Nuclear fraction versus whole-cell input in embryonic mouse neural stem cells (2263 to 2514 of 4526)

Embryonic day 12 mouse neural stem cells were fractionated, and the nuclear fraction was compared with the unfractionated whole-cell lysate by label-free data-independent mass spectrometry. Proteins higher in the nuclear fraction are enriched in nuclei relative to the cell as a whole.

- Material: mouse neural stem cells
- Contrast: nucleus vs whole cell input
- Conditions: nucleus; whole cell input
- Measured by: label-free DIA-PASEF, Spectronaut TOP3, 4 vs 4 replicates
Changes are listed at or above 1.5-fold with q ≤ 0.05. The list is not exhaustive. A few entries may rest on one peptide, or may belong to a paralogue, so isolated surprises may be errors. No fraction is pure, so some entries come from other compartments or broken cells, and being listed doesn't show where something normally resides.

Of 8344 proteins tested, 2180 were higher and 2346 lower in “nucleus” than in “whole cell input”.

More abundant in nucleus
gene_name,protein_id,description,factor,replicates_agreeing
Lrrc59,Q922Q8,Leucine-rich repeat-containing protein 59,2.4-fold,4/4
Arb2a,Q3TNH5,Cotranscriptional regulator ARB2A,2.4-fold,4/4
Casp8ap2,Q9WUF3,CASP8-associated protein 2,2.4-fold,4/4
Mme,Q61391,Neprilysin,2.4-fold,4/4
Luc7l3,Q5SUF2,Luc7-like protein 3,2.4-fold,4/4
Thrap3,Q569Z6,Thyroid hormone receptor-associated protein 3,2.4-fold,4/4
Pam16,Q9CQV1,Mitochondrial import inner membrane translocase subunit TIM16,2.4-fold,4/4
Cnep1r1,Q3UJ81,Nuclear envelope phosphatase-regulatory subunit 1,2.4-fold,4/4
Setd2,E9Q5F9,Histone-lysine N-methyltransferase SETD2,2.4-fold,4/4
Manea,Q6NXH2,"Glycoprotein endo-alpha-1,2-mannosidase",2.4-fold,3/3
Tars2,Q3UQ84,"Threonine--tRNA ligase, mitochondrial",2.4-fold,4/4
Med23,Q80YQ2,Mediator of RNA polymerase II transcription subunit 23,2.4-fold,4/4
Glipr2,Q9CYL5,Golgi-associated plant pathogenesis-related protein 1,2.4-fold,4/4
Tusc3,Q8BTV1,Dolichyl-diphosphooligosaccharide--protein glycosyltransferase subunit TUSC3,2.4-fold,4/4
Snrnp48,Q9D361,U11/U12 small nuclear ribonucleoprotein 48 kDa protein,2.4-fold,4/4
Zmat5,Q9CQR5,Zinc finger matrin-type protein 5,2.4-fold,4/4
Wdr18,Q4VBE8,WD repeat-containing protein 18,2.4-fold,4/4
Tor1aip1,Q921T2,Torsin-1A-interacting protein 1,2.4-fold,4/4
Pou2f1,P25425,"POU domain, class 2, transcription factor 1",2.4-fold,4/4
Trerf1,Q8BXJ2,Transcriptional-regulating factor 1,2.4-fold,4/4
Prc1,Q99K43,Protein regulator of cytokinesis 1,2.4-fold,4/4
Prpf18,Q8BM39,Pre-mRNA-splicing factor 18,2.4-fold,4/4
Ptpra,P18052,Receptor-type tyrosine-protein phosphatase alpha,2.4-fold,4/4
Itga4,Q00651,Integrin alpha-4,2.4-fold,3/3
Noc3l,Q8VI84,Nucleolar complex protein 3 homolog,2.4-fold,4/4
Mnd1,Q8K396,Meiotic nuclear division protein 1 homolog,2.4-fold,4/4
Gria3,Q9Z2W9,Glutamate receptor 3,2.4-fold,3/3
Arvcf,P98203,Splicing regulator ARVCF,2.4-fold,4/4
Cct6a,P80317,T-complex protein 1 subunit zeta,2.4-fold,4/4
Ccar2,Q8VDP4,Cell cycle and apoptosis regulator protein 2,2.4-fold,4/4
Timm8a1,Q9WVA2,Mitochondrial import inner membrane translocase subunit Tim8 A,2.4-fold,4/4
Usp39,Q3TIX9,Ubiquitin carboxyl-terminal hydrolase 39,2.4-fold,4/4
Lin54,Q571G4,Protein lin-54 homolog,2.4-fold,4/4
Mrto4,Q9D0I8,mRNA turnover protein 4 homolog,2.4-fold,4/4
Pcbp3,P57722,Poly(rC)-binding protein 3,2.4-fold,4/4
Pou3f4,P62515,"POU domain, class 3, transcription factor 4",2.4-fold,4/4
Cdh6,P97326,Cadherin-6,2.4-fold,4/4
Taf9,Q8VI33,Transcription initiation factor TFIID subunit 9,2.4-fold,4/4
Rbm19,Q8R3C6,Probable RNA-binding protein 19,2.4-fold,4/4
Foxk2,Q3UCQ1,Forkhead box protein K2,2.4-fold,4/4
Mis18bp1,Q80WQ8,Mis18-binding protein 1,2.4-fold,4/4
Lemd2,Q6DVA0,LEM domain-containing protein 2,2.4-fold,4/4
Npr2,Q6VVW5,Atrial natriuretic peptide receptor 2,2.4-fold,3/3
Znf771,Q8BJ90,Zinc finger protein 771,2.4-fold,4/4
Lamtor1,Q9CQ22,Ragulator complex protein LAMTOR1,2.4-fold,4/4
Supv3l1,Q80YD1,"ATP-dependent RNA helicase SUPV3L1, mitochondrial",2.4-fold,4/4
Arg1,Q61176,Arginase-1,2.4-fold,4/4
Engase,Q8BX80,Cytosolic endo-beta-N-acetylglucosaminidase,2.4-fold,4/4
Nup37,Q9CWU9,Nucleoporin Nup37,2.4-fold,4/4
Ice1,E9Q286,Little elongation complex subunit 1,2.4-fold,4/4
Bmi1,P25916,Polycomb complex protein BMI-1,2.4-fold,4/4
Mllt10,O54826,Protein AF-10,2.4-fold,4/4
Znf608,Q56A10,Zinc finger protein 608,2.4-fold,4/4
Yju2b,Q9D516,Probable splicing factor YJU2B,2.4-fold,4/4
Zfta,Q4VA45,Zinc finger translocation-associated protein,2.4-fold,4/4
Brms1,Q99N20,Breast cancer metastasis-suppressor 1 homolog,2.4-fold,4/4
Znf609,Q8BZ47,Zinc finger protein 609,2.4-fold,4/4
Med15,Q924H2,Mediator of RNA polymerase II transcription subunit 15,2.4-fold,4/4
Gtf3c6,Q9D8P7,General transcription factor 3C polypeptide 6,2.4-fold,4/4
Ppig,A2AR02,Peptidyl-prolyl cis-trans isomerase G,2.4-fold,4/4
Alkbh2,Q6P6J4,DNA oxidative demethylase ALKBH2,2.4-fold,4/4
Ttyh2,Q3TH73,Protein tweety homolog 2,2.4-fold,3/3
Slc25a37,Q920G8,Mitoferrin-1,2.4-fold,2/2
Atxn7,Q8R4I1,Ataxin-7,2.3-fold,4/4
Zfp60,P16374,Zinc finger protein 60,2.3-fold,4/4
Erg,P81270,Transcriptional regulator ERG,2.3-fold,4/4
Erh,P84089,Enhancer of rudimentary homolog,2.3-fold,4/4
U2af1,Q9D883,Splicing factor U2AF 35 kDa subunit,2.3-fold,4/4
Tbc1d10b,Q8BHL3,TBC1 domain family member 10B,2.3-fold,4/4
Ptprd,Q64487,Receptor-type tyrosine-protein phosphatase delta,2.3-fold,4/4
Kin,Q8K339,DNA/RNA-binding protein KIN17,2.3-fold,4/4
Elk3,P41971,ETS domain-containing protein Elk-3,2.3-fold,4/4
Med6,Q921D4,Mediator of RNA polymerase II transcription subunit 6,2.3-fold,4/4
Znf318,Q99PP2,Zinc finger protein 318,2.3-fold,4/4
Cct6b,Q61390,T-complex protein 1 subunit zeta-2,2.3-fold,4/4
Plekha6,Q7TQG1,Pleckstrin homology domain-containing family A member 6,2.3-fold,4/4
Rab11fip1,Q9D620,Rab11 family-interacting protein 1,2.3-fold,4/4
Slx4ip,Q9D7Y9,Protein SLX4IP,2.3-fold,4/4
Insm1,Q63ZV0,Insulinoma-associated protein 1,2.3-fold,4/4
Ing2,Q9ESK4,Inhibitor of growth protein 2,2.3-fold,4/4
Rbbp6,P97868,E3 ubiquitin-protein ligase RBBP6,2.3-fold,4/4
Rasip1,Q3U0S6,Ras-interacting protein 1,2.3-fold,4/4
Znf830,Q8R1N0,Zinc finger protein 830,2.3-fold,4/4
Znf692,Q3U381,Zinc finger protein 692,2.3-fold,2/2
Csnk1g2,Q8BVP5,Casein kinase I isoform gamma-2,2.3-fold,4/4
Ddx27,Q921N6,Probable ATP-dependent RNA helicase DDX27,2.3-fold,4/4
Pkp4,Q68FH0,Plakophilin-4,2.3-fold,4/4
Samd1,D3YXK1,Sterile alpha motif domain-containing protein 1,2.3-fold,4/4
Bahd1,Q497V6,Bromo adjacent homology domain-containing 1 protein,2.3-fold,4/4
Sdc3,Q64519,Syndecan-3,2.3-fold,4/4
Prdm15,E9Q8T2,PR domain zinc finger protein 15,2.3-fold,4/4
Zdbf2,Q5SS00,DBF4-type zinc finger-containing protein 2 homolog,2.3-fold,4/4
Kmt5b,Q3U8K7,Histone-lysine N-methyltransferase KMT5B,2.3-fold,4/4
Gpatch1,Q9DBM1,G patch domain-containing protein 1,2.3-fold,4/4
Magt1,Q9CQY5,Dolichyl-diphosphooligosaccharide--protein glycosyltransferase subunit MAGT1,2.3-fold,4/4
Tmem132a,Q922P8,Transmembrane protein 132A,2.3-fold,4/4
Anapc7,Q9WVM3,Anaphase-promoting complex subunit 7,2.3-fold,4/4
Akap8,Q9DBR0,A-kinase anchor protein 8,2.3-fold,4/4
Cpsf3,Q9QXK7,Cleavage and polyadenylation specificity factor subunit 3,2.3-fold,4/4
Mtbp,Q8BJS8,Mdm2-binding protein,2.3-fold,4/4
Znf728,Q6P5C7,Zinc finger protein 728,2.3-fold,2/2
Wdr83,Q9DAJ4,WD repeat domain-containing protein 83,2.3-fold,4/4
Nacc2,Q9DCM7,Nucleus accumbens-associated protein 2,2.3-fold,4/4
Lsm3,P62311,U6 snRNA-associated Sm-like protein LSm3,2.3-fold,4/4
Fat4,Q2PZL6,Protocadherin Fat 4,2.3-fold,4/4
Nol4,P60954,Nucleolar protein 4,2.3-fold,4/4
Ngdn,Q9DB96,Neuroguidin,2.3-fold,4/4
Fam32a,Q9CR80,Protein FAM32A,2.3-fold,4/4
Cadm1,Q8R5M8,Cell adhesion molecule 1,2.3-fold,4/4
Ctnnb1,Q02248,Catenin beta-1,2.3-fold,4/4
Mis12,Q9CY25,Protein MIS12 homolog,2.3-fold,4/4
Jcad,Q5DTX6,Junctional cadherin 5-associated protein,2.3-fold,4/4
Ash2l,Q91X20,Set1/Ash2 histone methyltransferase complex subunit ASH2,2.3-fold,4/4
Atf2,P16951,Cyclic AMP-dependent transcription factor ATF-2,2.3-fold,4/4
Icam1,P13597,Intercellular adhesion molecule 1,2.3-fold,3/3
Stab1,Q8R4Y4,Stabilin-1,2.3-fold,4/4
Ntm,Q99PJ0,Neurotrimin,2.3-fold,4/4
Sema4c,Q64151,Semaphorin-4C,2.3-fold,4/4
Pde7a,P70453,"High affinity 3',5'-cyclic-AMP phosphodiesterase 7A",2.3-fold,2/2
Zhx1,P70121,Zinc fingers and homeoboxes protein 1,2.3-fold,4/4
Kirrel1,Q80W68,Kin of IRRE-like protein 1,2.3-fold,4/4
Nat10,Q8K224,RNA cytidine acetyltransferase,2.3-fold,4/4
Zic1,P46684,Zinc finger protein ZIC 1,2.3-fold,4/4
Arfgef3,Q3UGY8,Brefeldin A-inhibited guanine nucleotide-exchange protein 3,2.3-fold,2/2
Zswim9,Q6DI92,Uncharacterized protein ZSWIM9,2.3-fold,4/4
Cacna2d2,Q6PHS9,Voltage-dependent calcium channel subunit alpha-2/delta-2,2.3-fold,4/4

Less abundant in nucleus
symbol,protein_id,name,factor,replicates_agreeing
Gamt,O35969,Guanidinoacetate N-methyltransferase,2.8-fold,4/4
Vps35,Q9EQH3,Vacuolar protein sorting-associated protein 35,2.8-fold,4/4
Tacc3,Q9JJ11,Transforming acidic coiled-coil-containing protein 3,2.8-fold,4/4
Ap1g1,P22892,AP-1 complex subunit gamma-1,2.8-fold,4/4
Elp6,Q8BK75,Elongator complex protein 6,2.8-fold,4/4
Chchd6,Q91VN4,MICOS complex subunit Mic25,2.8-fold,4/4
Ppp3r1,Q63810,Calcineurin subunit B type 1,2.8-fold,4/4
Dis3l,Q8C0S1,DIS3-like exonuclease 1,2.8-fold,3/3
Qars1,Q8BML9,Glutamine--tRNA ligase,2.8-fold,4/4
Rpgr,Q9R0X5,X-linked retinitis pigmentosa GTPase regulator,2.8-fold,3/3
Uros,P51163,Uroporphyrinogen-III synthase,2.8-fold,4/4
Marf1,Q8BJ34,Meiosis regulator and mRNA stability factor 1,2.8-fold,4/4
Pak3,Q61036,Serine/threonine-protein kinase PAK 3,2.8-fold,4/4
Ap3m1,Q9JKC8,AP-3 complex subunit mu-1,2.8-fold,4/4
Sdf2l1,Q9ESP1,Stromal cell-derived factor 2-like protein 1,2.8-fold,4/4
Trmt1,Q3TX08,tRNA (guanine(26)-N(2))-dimethyltransferase,2.8-fold,3/3
Eif3b,Q8JZQ9,Eukaryotic translation initiation factor 3 subunit B,2.8-fold,4/4
Gmpr2,Q99L27,GMP reductase 2,2.8-fold,4/4
Mapk1,P63085,Mitogen-activated protein kinase 1,2.8-fold,4/4
Rps15a,P62245,Small ribosomal subunit protein uS8,2.8-fold,4/4
Trappc4,Q9ES56,Trafficking protein particle complex subunit 4,2.8-fold,4/4
Arl2,Q9D0J4,ADP-ribosylation factor-like protein 2,2.8-fold,4/4
Ywhaz,P63101,14-3-3 protein zeta/delta,2.8-fold,4/4
Ecd,Q9CS74,Protein ecdysoneless homolog,2.8-fold,4/4
Chn1,Q91V57,N-chimaerin,2.8-fold,4/4
Wdr41,Q3UDP0,WD repeat-containing protein 41,2.8-fold,4/4
Mettl4,Q3U034,N(6)-adenine-specific methyltransferase METTL4,2.8-fold,3/3
Rnf214,Q8BFU3,RING finger protein 214,2.8-fold,4/4
Commd9,Q8K2Q0,COMM domain-containing protein 9,2.8-fold,4/4
Cplx2,P84086,Complexin-2,2.8-fold,4/4
Ywhah,P68510,14-3-3 protein eta,2.8-fold,4/4
Man2c1,Q91W89,Alpha-mannosidase 2C1,2.8-fold,3/3
Crtc2,Q3U182,CREB-regulated transcription coactivator 2,2.8-fold,2/2
Rpl13,P47963,Large ribosomal subunit protein eL13,2.8-fold,4/4
Rpl26,P61255,Large ribosomal subunit protein uL24,2.8-fold,4/4
Tpd52l2,Q9CYZ2,Tumor protein D54,2.8-fold,4/4
Chchd2,Q9D1L0,Coiled-coil-helix-coiled-coil-helix domain-containing protein 2,2.8-fold,4/4
Psmb3,Q9R1P1,Proteasome subunit beta type-3,2.8-fold,4/4
Wipi1,Q8R3E3,WD repeat domain phosphoinositide-interacting protein 1,2.8-fold,3/3
Dennd1b,Q3U1T9,DENN domain-containing protein 1B,2.8-fold,2/2
Synrg,Q5SV85,Synergin gamma,2.8-fold,4/4
Commd7,Q8BG94,COMM domain-containing protein 7,2.8-fold,4/4
Dnal4,Q9DCM4,Dynein axonemal light chain 4,2.8-fold,4/4
Smap2,Q7TN29,Stromal membrane-associated protein 2,2.8-fold,4/4
Chek2,Q9Z265,Serine/threonine-protein kinase Chk2,2.8-fold,4/4
Hspa4l,P48722,Heat shock 70 kDa protein 4L,2.8-fold,4/4
Cfap298,Q8BL95,Cilia- and flagella-associated protein 298,2.8-fold,3/3
Prxl2b,Q9DB60,Prostamide/prostaglandin F synthase,2.8-fold,4/4
Tut4,B2RX14,Terminal uridylyltransferase 4,2.8-fold,4/4
Riok3,Q9DBU3,Serine/threonine-protein kinase RIO3,2.7-fold,3/3
Ccdc22,Q9JIG7,Coiled-coil domain-containing protein 22,2.7-fold,4/4
Tle1,Q62440,Transducin-like enhancer protein 1,2.7-fold,4/4
Trmo,Q562D6,tRNA (adenine(37)-N6)-methyltransferase,2.7-fold,2/2
Psmb2,Q9R1P3,Proteasome subunit beta type-2,2.7-fold,4/4
Lrba,Q9ESE1,Lipopolysaccharide-responsive and beige-like anchor protein,2.7-fold,4/4
Atp6v1e1,P50518,V-type proton ATPase subunit E 1,2.7-fold,4/4
Aspm,Q8CJ27,Abnormal spindle-like microcephaly-associated protein homolog,2.7-fold,3/3
Epm2aip1,Q8VEH5,EPM2A-interacting protein 1,2.7-fold,4/4
Ttc4,Q8R3H9,Tetratricopeptide repeat protein 4,2.7-fold,4/4
Ankrd17,Q99NH0,Ankyrin repeat domain-containing protein 17,2.7-fold,4/4
Wdr73,Q9CWR1,Integrator complex assembly factor WDR73,2.7-fold,2/2
Mapt,P10637,Microtubule-associated protein tau,2.7-fold,4/4
Ube2h,P62257,Ubiquitin-conjugating enzyme E2 H,2.7-fold,4/4
Zpr1,Q62384,Zinc finger protein ZPR1,2.7-fold,4/4
Rpl17,Q9CPR4,Large ribosomal subunit protein uL22,2.7-fold,4/4
Gab1,Q9QYY0,GRB2-associated-binding protein 1,2.7-fold,4/4
Dyrk1b,Q9Z188,Dual specificity tyrosine-phosphorylation-regulated kinase 1B,2.7-fold,4/4
Rpl21,O09167,Large ribosomal subunit protein eL21,2.7-fold,4/4
Naxd,Q9CZ42,ATP-dependent (S)-NAD(P)H-hydrate dehydratase,2.7-fold,4/4
Abr,Q5SSL4,Active breakpoint cluster region-related protein,2.7-fold,4/4
Gnpda2,Q9CRC9,Glucosamine-6-phosphate deaminase 2,2.7-fold,3/3
Gpd1,P13707,"Glycerol-3-phosphate dehydrogenase [NAD(+)], cytoplasmic",2.7-fold,3/3
Dna2,Q6ZQJ5,DNA replication ATP-dependent helicase/nuclease DNA2,2.7-fold,4/4
Asl,Q91YI0,Argininosuccinate lyase,2.7-fold,3/3
Tbcel,Q8C5W3,Tubulin-specific chaperone cofactor E-like protein,2.7-fold,4/4
Dcaf8,Q8N7N5,DDB1- and CUL4-associated factor 8,2.7-fold,4/4
Chkb,O55229,Choline/ethanolamine kinase,2.7-fold,3/3
Akap12,Q9WTQ5,A-kinase anchor protein 12,2.7-fold,4/4
Vps37c,Q8R105,Vacuolar protein sorting-associated protein 37C,2.7-fold,3/3
Spg21,Q9CQC8,Maspardin,2.7-fold,4/4
Copb2,O55029,Coatomer subunit beta',2.7-fold,4/4
Tpd52,Q62393,Tumor protein D52,2.7-fold,4/4
Atg5,Q99J83,Autophagy protein 5,2.7-fold,3/3
N4bp1,Q6A037,NEDD4-binding protein 1,2.7-fold,3/3
Lsm14a,Q8K2F8,Protein LSM14 homolog A,2.7-fold,4/4
Ehd1,Q9WVK4,EH domain-containing protein 1,2.7-fold,4/4
mt-Co3,P00416,Cytochrome c oxidase subunit 3,2.7-fold,4/4
Psme3ip1,Q91WE2,PSME3-interacting protein,2.7-fold,4/4
Hjurp,Q6PG16,Holliday junction recognition protein,2.7-fold,4/4
Cks1b,P61025,Cyclin-dependent kinases regulatory subunit 1,2.7-fold,4/4
Chmp5,Q9D7S9,Charged multivesicular body protein 5,2.7-fold,4/4
Commd3,Q63829,COMM domain-containing protein 3,2.7-fold,4/4
Nif3l1,Q9EQ80,NIF3-like protein 1,2.7-fold,4/4
Ppp3ca,P63328,Protein phosphatase 3 catalytic subunit alpha,2.7-fold,4/4
Tom1l2,Q5SRX1,TOM1-like protein 2,2.7-fold,4/4
Lrrc20,Q8CI70,Leucine-rich repeat-containing protein 20,2.7-fold,3/3
Arpp19,P56212,cAMP-regulated phosphoprotein 19,2.7-fold,4/4
Rpia,P47968,Ribose-5-phosphate isomerase,2.7-fold,4/4
Agfg2,Q80WC7,Arf-GAP domain and FG repeat-containing protein 2,2.7-fold,4/4
Clip2,Q9Z0H8,CAP-Gly domain-containing linker protein 2,2.7-fold,4/4
Rabep1,O35551,Rab GTPase-binding effector protein 1,2.7-fold,4/4
Uba1y,P31254,Ubiquitin-like modifier-activating enzyme 1 Y,2.7-fold,4/4
Cog7,Q3UM29,Conserved oligomeric Golgi complex subunit 7,2.7-fold,4/4
Cars1,Q9ER72,"Cysteine--tRNA ligase, cytoplasmic",2.7-fold,4/4
Akap9,Q70FJ1,A-kinase anchor protein 9,2.7-fold,4/4
Recql4,Q75NR7,ATP-dependent DNA helicase Q4,2.7-fold,4/4
Nt5c2,Q3V1L4,Cytosolic purine 5'-nucleotidase,2.7-fold,4/4
Grn,P28798,Progranulin,2.7-fold,4/4
Tnpo3,Q6P2B1,Transportin-3,2.7-fold,4/4
Stam2,O88811,Signal transducing adapter molecule 2,2.7-fold,4/4
Pdlim5,Q8CI51,PDZ and LIM domain protein 5,2.7-fold,4/4
Mapk7,Q9WVS8,Mitogen-activated protein kinase 7,2.7-fold,4/4
Cluh,Q5SW19,Clustered mitochondria protein homolog,2.7-fold,4/4
Enc1,O35709,Ectoderm-neural cortex protein 1,2.7-fold,3/3
Eif4a2,P10630,Eukaryotic initiation factor 4A-II,2.7-fold,4/4
Rab28,Q99KL7,Ras-related protein Rab-28,2.7-fold,3/3
Rps6ka5,Q8C050,Ribosomal protein S6 kinase alpha-5,2.7-fold,3/3
Ralgps2,Q9ERD6,Ras-specific guanine nucleotide-releasing factor RalGPS2,2.7-fold,4/4
Znf622,Q91VY9,Cytoplasmic 60S subunit biogenesis factor ZNF622,2.7-fold,4/4
Bora,Q8BS90,Protein aurora borealis,2.7-fold,3/3
Aldh16a1,Q571I9,Aldehyde dehydrogenase family 16 member A1,2.7-fold,4/4
Ppm1f,Q8CGA0,Protein phosphatase 1F,2.7-fold,2/2
Tbce,Q8CIV8,Tubulin-specific chaperone E,2.7-fold,4/4
Ttc3,O88196,E3 ubiquitin-protein ligase TTC3,2.7-fold,4/4
Sec23b,Q9D662,Protein transport protein Sec23B,2.7-fold,4/4
Babam2,Q8K3W0,BRISC and BRCA1-A complex member 2,2.7-fold,4/4